Metabolites identified in dried herbarium specimens of several Solanum species

Material from dried specimens of several Solanum species held in a university herbarium in Rio de Janeiro was extracted and analysed by liquid chromatography with tandem mass spectrometry. Compounds were named by matching fragment spectra against public spectral libraries. Herbarium sheets are pressed, dried and often decades old, so what survives reflects both the plant's chemistry and post-collection degradation.

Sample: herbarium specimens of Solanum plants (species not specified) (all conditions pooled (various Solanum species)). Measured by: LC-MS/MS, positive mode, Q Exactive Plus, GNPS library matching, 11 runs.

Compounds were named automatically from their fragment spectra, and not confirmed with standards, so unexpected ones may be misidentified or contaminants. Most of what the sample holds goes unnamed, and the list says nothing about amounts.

metabolite,runs_seen_in
Loliolide,11/11
Feruloylputrescine,5/11
"3,4,5-Trimethoxycinnamic acid",3/11
Tetrahydroharman-3-carboxylic acid,3/11
Tyrosine,3/11
Azelaic acid,2/11
Coniferyl aldehyde,2/11
N-Acetylphenylalanine,2/11

Phenylpropanoids appear among the identifications, including feruloylputrescine, a putrescine amide typical of the nightshade family, along with coniferyl aldehyde and a trimethoxycinnamic acid. Loliolide, a breakdown product of carotenoids, is the most consistently detected compound across specimens. Because several species are pooled, the list describes the genus rather than any one plant.